# Cavia porcellus CDC42 – Uncharacterized protein [A0A286Y1Z7]

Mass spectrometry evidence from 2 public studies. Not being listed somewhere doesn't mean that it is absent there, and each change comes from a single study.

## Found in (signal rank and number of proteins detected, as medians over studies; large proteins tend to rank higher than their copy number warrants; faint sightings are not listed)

* cochlea; #340 of 1300 (1 study)
* choroid; #1100 of 6700 (1 study)
* sclera; #1300 of 6100 (1 study)
* retina; #1400 of 6600 (1 study)